# RAE1 – mRNA export factor RAE1 in Homo sapiens (entries 1 to 286 of 859)

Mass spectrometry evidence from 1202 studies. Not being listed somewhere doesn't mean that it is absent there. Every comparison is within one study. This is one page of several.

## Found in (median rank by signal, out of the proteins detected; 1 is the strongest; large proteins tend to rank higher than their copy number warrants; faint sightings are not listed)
BT-474 cells; #400 of 5800 (4 studies, 240 to 860)
MUTZ-3 cells; #480 of 4200 (1 study)
LM3 cells; #590 of 5300 (1 study)
acute myeloid leukemia cells; #550 of 4300 (1 study)
RC-K8 cells; #750 of 7800 (1 study)
KMS-34 cells; #580 of 4700 (1 study)
SNU-C5 cells (Homo sapiens with Escherichia coli); #840 of 9100 (1 study)
head and neck squamous cell carcinoma tumor; #850 of 9200 (1 study)
SNU-C5 cells; #820 of 8000 (1 study)
AMO-1 cells; #580 of 3900 (2 studies, 450 to 710)
C-28/I2 cells; #570 of 3800 (1 study)
TEX cells; #760 of 6800 (1 study)
SEM cells; #840 of 8100 (1 study)
B-ALL cells; #400 of 1800 (1 study)
MOLT-4 cells; #710 of 5600 (2 studies, 520 to 910)
1321N1 cells; #1000 of 11000 (1 study)
SK-N-BE(2)-C cells; #670 of 4700 (1 study)
T-REx-293 cells; #820 of 7100 (2 studies, 750 to 900)
Merkel cell carcinoma xenograft tumor (Homo sapiens with Mus musculus); #1000 of 11000 (1 study)
293T cells (Homo sapiens with Severe acute respiratory syndrome coronavirus 2); #880 of 7600 (1 study)
OVCAR-3 cells; #880 of 7300 (3 studies, 680 to 1600)
BPH1 cells; #420 of 1600 (1 study)
OV231 cells; #920 of 7200 (1 study)
cultured breast cell line; #920 of 6900 (1 study)
U1 cells (Homo sapiens with Human immunodeficiency virus 1); #880 of 6400 (1 study)
neural progenitor cells; #890 of 6500 (4 studies, 630 to 2600)
SW480 cells; #920 of 6700 (8 studies, middle half 710 to 1200)
HMC3 cells; #1000 of 8100 (2 studies, 680 to 1300)
D283 Med cells; #1100 of 9600 (1 study)
KARPAS-45 cells; #660 of 3400 (1 study)
hESC-derived organoids; #960 of 7200 (1 study)
N/TERT-1 keratinocytes; #940 of 6900 (1 study)
HUVEC-CS cells; #880 of 5900 (1 study)
Caco-2 cells (Homo sapiens with Severe acute respiratory syndrome coronavirus 2); #820 of 5100 (4 studies, 640 to 2000)
P12-ICHIKAWA cells; #660 of 3300 (1 study)
Ewing sarcoma xenograft tumors (Homo sapiens with Mus musculus); #860 of 5600 (1 study)
CCRF-CEM cells; #700 of 3600 (1 study)
PSN1 cells; #1100 of 8900 (1 study)
OECM-1 cells; #950 of 6700 (1 study)
ALL-SIL cells; #670 of 3300 (1 study)
Flp-In 293 cells; #1000 of 7700 (1 study)
SK-N-SH cells (Homo sapiens with Severe acute respiratory syndrome coronavirus 2); #800 of 4600 (1 study)
BT-549 cells; #910 of 5900 (4 studies, 200 to 2500)
double-positive cells; #900 of 5800 (1 study)
A549 cells (Homo sapiens with Simian adenovirus Y25 with Severe acute respiratory syndrome coronavirus 2); #960 of 6400 (1 study)
RPMI-8226 cells; #840 of 4900 (3 studies, 720 to 1600)
neurons; #910 of 5800 (1 study)
CD4+ CAR-T cells; #870 of 5100 (1 study)
RH36 cells; #800 of 4300 (1 study)
PEER cells; #710 of 3400 (1 study)
cervical squamous cell carcinoma cells; #980 of 6300 (1 study)
LOUCY cells; #750 of 3600 (1 study)
CD34+ hematopoietic stem/progenitor cells; #1000 of 7000 (1 study)
Huh7 cells (Homo sapiens with Severe acute respiratory syndrome coronavirus 2); #960 of 5900 (2 studies, 920 to 990)
CD4+CCR6+ T cells; #890 of 5000 (1 study)
ovarian clear cell carcinoma cells; #990 of 6100 (1 study)
KM12L4a cells; #950 of 5600 (1 study)
SK-MEL-28 cells; #1100 of 7000 (2 studies, 1000 to 1100)
astrocytes (Homo sapiens with Human immunodeficiency virus 1 with Severe acute respiratory syndrome coronavirus 2); #960 of 5600 (1 study)
Panc 10.05 cells; #950 of 5500 (1 study)
OVSAHO cells; #910 of 5000 (1 study)
SW620 cells; #920 of 5000 (6 studies, 660 to 1000)
NIH:OVCAR-3 cells; #910 of 4900 (1 study)
OPM-2 cells; #1200 of 8100 (1 study)
naive pluripotent stem cells; #850 of 4300 (1 study)
LP-1 cells; #1200 of 8100 (1 study)
OV81.2 cells; #1100 of 7200 (1 study)
HPB-ALL cells; #750 of 3200 (1 study)
HLE-B3 cells; #900 of 4600 (1 study)
iPSC-derived neural cells; #1200 of 8300 (1 study)
HaCaT cells (Homo sapiens with Human alphaherpesvirus 1); #1000 of 5800 (1 study)
HEK293A cells; #880 of 4400 (1 study)
cerebral organoids; #990 of 5400 (9 studies, middle half 830 to 1300)
MM.1S cells; #1000 of 5600 (8 studies, middle half 870 to 1200)
SW48 cells; #790 of 3400 (1 study)
143B cells; #920 of 4500 (1 study)
OCI-Ly1 cells; #1200 of 7900 (1 study)
NCI-H1568 cells; #1200 of 7200 (1 study)
motor cortex; #760 of 3000 (1 study)
THP-1 macrophages (Homo sapiens with Vaccinia virus); #1200 of 7200 (1 study)
HEK293T cells (Homo sapiens with Severe acute respiratory syndrome coronavirus 2); #1000 of 5200 (1 study)
LS180 cells; #1400 of 11000 (1 study)
RD cells (Homo sapiens with Enterovirus A71); #710 of 2600 (1 study)
Jurkat cells; #1100 of 5900 (18 studies, middle half 900 to 1300)
SW1990 cells; #1200 of 7000 (1 study)
KM12 cells; #1000 of 5500 (2 studies, 910 to 1200)
HGEK-16 gingival keratinocytes (Homo sapiens with Aggregatibacter aphrophilus with Aggregatibacter actinomycetemcomitans); #810 of 3300 (1 study)
MEG-01 cells; #1200 of 7300 (2 studies, 1000 to 1400)
ES-2 cells; #980 of 4800 (1 study)
articular chondrocytes; #1200 of 7200 (1 study)
peripheral blood leukocytes; #900 of 4100 (1 study)
LUHMES cells; #970 of 4700 (2 studies, 760 to 1200)
HGEK-16 gingival keratinocytes (Homo sapiens with Aggregatibacter aphrophilus); #820 of 3300 (1 study)
BT-20 cells; #1100 of 6000 (2 studies, 970 to 1200)
MOLT-16 cells; #820 of 3400 (1 study)
HGEK-16 gingival keratinocytes (Homo sapiens with Aggregatibacter actinomycetemcomitans); #820 of 3300 (1 study)
DKFZ-BT66 cells; #1100 of 5700 (1 study)
HK-2 cells (Homo sapiens with Severe acute respiratory syndrome coronavirus 2); #940 of 4300 (1 study)
bladder cancer cell lines; #1000 of 4900 (1 study)
astrocytes (Homo sapiens with Severe acute respiratory syndrome coronavirus 2); #1100 of 5600 (1 study)
gastric cancer cell lines; #1300 of 7500 (1 study)
iPSC-derived neurons; #1200 of 6800 (6 studies, 950 to 2600)
neuroblastoma cells; #900 of 3800 (1 study)
HAP1 cells; #1200 of 7000 (12 studies, middle half 1000 to 1500)
293T cells; #1100 of 5400 (2 studies, 870 to 1300)
2-cell embryo; #1100 of 6100 (1 study)
iPSC-derived astrocytes (Homo sapiens with JC polyomavirus); #1300 of 7600 (1 study)
SUP-T1 cells; #760 of 2700 (2 studies, 740 to 780)
KM12SM cells; #1200 of 6700 (1 study)
1411H cells; #670 of 2100 (1 study)
OVCAR-8 cells; #1200 of 6000 (3 studies, 490 to 2500)
SF188 cells; #780 of 2800 (1 study)
NCI-H1650 cells; #860 of 3300 (1 study)
T-ALL cells; #1000 of 4800 (2 studies, 800 to 1300)
A-498 cells; #1100 of 5300 (2 studies, 1000 to 1200)
DKFZ-BT40 cells; #1100 of 5600 (1 study)
EBC-1 cells; #1100 of 5000 (2 studies, 1000 to 1100)
JeKo-1 cells; #1100 of 5500 (1 study)
LS174T cells; #1000 of 4700 (2 studies, 910 to 1200)
SKOV3-IP1 cells; #1200 of 6300 (1 study)
lymphoma cell lines; #1500 of 9100 (1 study)
B cells; #1100 of 4900 (2 studies, 790 to 1400)
Huh7 cells (Homo sapiens with SARS coronavirus); #1200 of 6500 (1 study)
LS1034 cells; #1400 of 7900 (1 study)
HK-2 cells; #1000 of 4600 (2 studies, 820 to 1300)
PEO1 cells; #1200 of 6300 (1 study)
MO3.13 cells; #690 of 2000 (3 studies, 90 to 1000)
U937 cells; #1100 of 5400 (6 studies, 670 to 1500)
prostate cancer organoids; #1300 of 7100 (1 study)
ECRF24 cells; #890 of 3300 (1 study)
Caki-2 cells; #890 of 3300 (1 study)
iPSC-derived dopaminergic neurons; #1500 of 8800 (1 study)
blastocyst; #1200 of 5800 (1 study)
SW1463 cells; #1400 of 8600 (1 study)
RS4;11 cells; #1200 of 5800 (1 study)
neural stem cells; #1400 of 8400 (2 studies, 800 to 2100)
mobilized peripheral blood CD34+ cells; #1400 of 8300 (1 study)
HEK293T cells; #1100 of 5300 (46 studies, middle half 940 to 1400)
skin tumor; #1300 of 6500 (1 study)
medulloblastoma; #1400 of 7700 (2 studies)
Ramos cells; #1100 of 4500 (5 studies, 1000 to 1600)
HEK293 Flp-In cells; #1400 of 8400 (1 study)
pluripotent stem cells; #1200 of 5600 (1 study)
medulloblastoma tumor; #1400 of 8300 (1 study)
pancreatic stellate cells; #1000 of 4200 (1 study)
NCH82 cells; #800 of 2600 (1 study)
A431 cells; #1200 of 6200 (4 studies, 900 to 2200)
trophectoderm-like cells; #1500 of 8600 (1 study)
low-grade serous ovarian carcinoma cell lines; #1200 of 5500 (1 study)
brain organoids (Homo sapiens with Oropouche virus); #1100 of 5200 (1 study)
Caki-1 cells; #920 of 3400 (1 study)
KYSE-270 cells; #1400 of 8300 (1 study)
leukemic stem/progenitor cells; #1400 of 7800 (1 study)
HSB-2 cells; #930 of 3300 (1 study)
induced hepatocytes; #1200 of 5900 (1 study)
A2780 cells; #1300 of 6100 (4 studies, 1200 to 1600)
SK-MEL-239 cells; #1100 of 4700 (1 study)
HMy2.C1R cells; #1400 of 7700 (1 study)
KM12C cells; #1300 of 6800 (1 study)
SK-BR-3 cells; #1200 of 5600 (3 studies, 800 to 1900)
HGEK-16 gingival keratinocytes; #910 of 3100 (1 study)
WM239A cells; #1400 of 7200 (1 study)
RD cells; #1400 of 7700 (2 studies, 870 to 2000)
Hep3B2.1-7 cells; #1300 of 6600 (1 study)
testis; #1200 of 5700 (1 study)
memory T cells; #1200 of 5500 (1 study)
IGROV1 cells; #1200 of 5200 (1 study)
prostate cancer cells; #1500 of 8400 (2 studies, 1300 to 1700)
embryoid bodies; #1400 of 7200 (1 study)
mammary epithelial and breast cancer cell lines; #1100 of 4300 (1 study)
Calu-3 cells; #1400 of 7400 (2 studies, 1100 to 1800)
Huh7 cells (Homo sapiens with MERS coronavirus); #1400 of 6900 (1 study)
iPSC-derived endothelial cells; #1400 of 6700 (1 study)
LNCaP AI cells; #1400 of 6700 (1 study)
A431/CCKBR cells; #990 of 3500 (1 study)
SW480 and SW620 cells; #1000 of 3700 (1 study)
AML cells; #1300 of 5800 (4 studies, 1000 to 1900)
HBEC3-KT cells; #1100 of 4600 (1 study)
AC16 cells (Homo sapiens with Severe acute respiratory syndrome coronavirus 2); #1100 of 4400 (1 study)
Calu-3 cells (Homo sapiens with Severe acute respiratory syndrome coronavirus 2); #1400 of 7400 (4 studies, 1100 to 1700)
cortical plate; #850 of 2600 (1 study)
BLM cells; #1500 of 7700 (1 study)
PeTa cells; #1000 of 3700 (1 study)
A549 cells (Homo sapiens with Severe acute respiratory syndrome coronavirus 2); #1100 of 4100 (4 studies, 640 to 1900)
telencephalic organoids; #1300 of 5900 (1 study)
stem cell-derived islets; #1200 of 4700 (1 study)
KURAMOCHI cells; #1200 of 5100 (1 study)
HSMM-C3 cells; #1100 of 4100 (1 study)
SNU-423 cells; #1400 of 6600 (1 study)
Huh7 cells; #1500 of 7200 (11 studies, middle half 1300 to 1700)
OMM2.3 cells; #990 of 3300 (1 study)
LNCaP-abl cells; #740 of 1900 (1 study)
MD55A3 cells; #1500 of 7700 (1 study)
frontal lobe; #940 of 3000 (1 study)
HaCaT cells; #1100 of 3900 (7 studies, 520 to 1700)
placental villi (Homo sapiens with Zika virus); #980 of 3200 (1 study)
DAOY cells; #1300 of 5900 (2 studies, 960 to 1700)
T2 cells; #1200 of 4700 (1 study)
VL-17A cells; #1400 of 6100 (1 study)
SK-N-BE(2) cells (Homo sapiens with Human alphaherpesvirus 3); #1300 of 5600 (1 study)
stem cell-derived cerebral organoids; #1300 of 5600 (1 study)
A549 cells; #1400 of 6300 (28 studies, middle half 940 to 2000)
SH-SY5Y cells; #1500 of 7300 (14 studies, middle half 1200 to 2200)
SK-MEL-147 cells; #1600 of 8000 (1 study)
HEK293 cells; #1400 of 6000 (46 studies, middle half 1000 to 1700)
VM-Cub-1 cells; #870 of 2400 (1 study)
germinal vesicle oocytes; #1400 of 6000 (1 study)
osteosarcoma cells; #1500 of 7100 (1 study)
MV4-11 cells; #1400 of 6300 (6 studies, 850 to 2000)
MNT-1 cells; #1400 of 5800 (2 studies, 1100 to 1600)
MCF-7 cells; #1200 of 4600 (33 studies, middle half 960 to 1500)
RKO cells; #1300 of 5600 (8 studies, middle half 1200 to 1800)
QBI-293 cells; #1500 of 7000 (1 study)
embryonic stem cells; #1500 of 7100 (6 studies, 820 to 3700)
NCI-H929 cells; #1700 of 8500 (1 study)
NALM-6 cells; #1600 of 8100 (1 study)
KBM-7 cells; #1600 of 7500 (1 study)
peripheral blood leukemia cells; #1400 of 5600 (3 studies, 1200 to 1400)
iPSC-derived myoblasts; #1400 of 5700 (1 study)
imBMEP-A cells; #1100 of 3500 (1 study)
ventricular zone; #920 of 2600 (1 study)
NCI-H23 cells; #1400 of 6100 (2 studies)
Ewing sarcoma cells; #1600 of 7300 (1 study)
bronchial epithelial cells; #1200 of 4600 (2 studies, 720 to 1700)
MAST109 cells; #1700 of 8700 (1 study)
ERα-CALUX cells; #1300 of 4700 (1 study)
U2OS cells; #1300 of 4800 (20 studies, middle half 1000 to 1800)
MCF7 and T47D cells; #1600 of 7400 (1 study)
ME-1 cells; #1400 of 5800 (1 study)
iPSC-derived cardiac cells; #1500 of 6800 (1 study)
ovary; #1100 of 3600 (2 studies)
iPSC-derived podocytes; #1100 of 3400 (1 study)
BT40 cells; #1300 of 4600 (1 study)
NB4 cells; #1300 of 4900 (2 studies, 1100 to 1500)
Kasumi-1 cells; #1200 of 4500 (3 studies, 830 to 1600)
placental villi; #1000 of 3200 (1 study)
naive T cells; #1400 of 5400 (1 study)
HL-60 cells; #1200 of 4600 (6 studies, 530 to 2100)
PL-21 cells; #1400 of 5700 (1 study)
peripheral blood mononuclear cells; #1400 of 6100 (4 studies, 740 to 2200)
IMR-90 cells; #1600 of 7500 (1 study)
Panc-1 cells; #1400 of 5600 (8 studies, middle half 1300 to 2000)
SIG-M5 cells; #1400 of 5800 (1 study)
JJN-3 cells; #1700 of 8400 (1 study)
SK-N-SH cells; #1100 of 3300 (1 study)
SK-N-BE(2) cells; #1500 of 6600 (2 studies, 1400 to 1600)
pericytes; #1500 of 6500 (1 study)
WaGa cells (Homo sapiens with Merkel cell polyomavirus); #1200 of 4200 (1 study)
SK-N-SH cells (Homo sapiens with Japanese encephalitis virus); #1100 of 3200 (1 study)
1BR3-hTERT cells; #1600 of 7400 (1 study)
giant cell tumor of bone cells; #1600 of 7000 (1 study)
cancer cell lines; #1600 of 6900 (2 studies, 1400 to 1700)
pancreatic cancer cells; #1500 of 6300 (3 studies, 950 to 1800)
K562 cells; #1500 of 6000 (22 studies, middle half 1100 to 1700)
glioma stem cells; #1700 of 8500 (2 studies, 1700 to 1800)
hCMEC/D3 cells; #1400 of 5500 (2 studies, 1000 to 1800)
Huh7 xenograft tumor (Homo sapiens with Mus musculus); #1300 of 4400 (1 study)
T24 cells; #1300 of 4400 (4 studies, 820 to 1800)
T cells; #1200 of 3700 (7 studies, 740 to 2100)
SK-N-SH cells (Homo sapiens with West Nile virus); #1100 of 3200 (1 study)
LN-229 cells; #1000 of 2900 (1 study)
induced pluripotent stem cells; #1600 of 7200 (19 studies, middle half 1200 to 2000)
MIA PaCa-2 cells; #1400 of 5200 (12 studies, middle half 1200 to 1500)
A549 cells (Homo sapiens with Influenza A virus); #1600 of 7100 (4 studies, 1300 to 2400)
NCI-H2030 cells; #1400 of 5600 (2 studies, 760 to 2100)
NCI-H660 cells; #1900 of 9500 (1 study)
A375 cells; #1500 of 5900 (14 studies, middle half 1100 to 1900)
urothelial tumoroids; #1200 of 3800 (1 study)
cartilage chondrocytes; #1100 of 3100 (1 study)
NBL-S cells; #1200 of 3900 (1 study)
SU.86.86 cells; #1700 of 7900 (1 study)
hematopoietic stem cells; #1100 of 3500 (1 study)
OCI cells; #1000 of 2900 (1 study)
BJ-5ta cells; #1600 of 6400 (1 study)
GSC456 glioblastoma stem cells; #1600 of 7000 (1 study)
fibroblasts (Homo sapiens with Murine respirovirus); #1700 of 7300 (1 study)
white matter; #1600 of 6900 (1 study)
ACHN cells; #1200 of 3400 (1 study)
thymus; #1100 of 3100 (1 study)
A549-hACE2 cells (Homo sapiens with Severe acute respiratory syndrome coronavirus 2); #1600 of 6700 (1 study)
amniotic fluid cells; #1000 of 2700 (1 study)
Mast97 cells; #1900 of 8700 (1 study)
mesenchymal stem cells; #1600 of 6900 (2 studies, 1300 to 2000)
iPSC-derived neuronal cells; #1700 of 7600 (1 study)
OKF6/TERT1 cells; #1300 of 4100 (1 study)
KCNR cells; #1900 of 8700 (1 study)